Title: Drosophila melanogaster AANATL2 (Arylalkylamine N-acetyltransferase-like 2)

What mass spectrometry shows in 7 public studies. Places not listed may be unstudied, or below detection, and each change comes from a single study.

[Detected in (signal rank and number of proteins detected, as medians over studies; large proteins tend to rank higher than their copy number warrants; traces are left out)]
* midgut  #950 of 2400 (1 study)
* prepupa  #2700 of 6900 (1 study)
* head  #2400 of 5300 (3 studies, 490 to 3400)
* larva  #2800 of 5100 (2 studies, 2100 to 3500)

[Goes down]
* salm knockdown vs wild type, in indirect flight muscles of adult Drosophila melanogaster: 2× (n=2)
* POLγ exonuclease-deficient mtDNA mutator vs tamas wild-type control, in whole third instar Drosophila melanogaster larvae: 2.3× (n=4)
* Lsp2 knockdown vs control, in Drosophila melanogaster prepupae: 1.6× (n=6)